== Plasmodium berghei PBANKA_0516600 leucine-rich repeat protein ==

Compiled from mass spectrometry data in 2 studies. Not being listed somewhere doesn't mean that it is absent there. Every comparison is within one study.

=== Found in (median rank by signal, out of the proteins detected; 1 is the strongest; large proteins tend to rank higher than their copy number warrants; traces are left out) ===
zygotes — rank 590 of 1200 (1 study)

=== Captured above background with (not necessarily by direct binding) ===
mCherry-PP1c pull-down vs wild-type control pull-down — anti-RFP pull-downs from Plasmodium berghei ANKA gametocytes — 750× (n=5)
tagged PbLRR1 pull-down vs parental control pull-down — immunoprecipitates from Plasmodium berghei ANKA parasites — 290× (n=3)
mCherry-PP1c pull-down vs wild-type control pull-down — anti-RFP pull-downs from Plasmodium berghei ANKA schizonts — 4200× (n=5)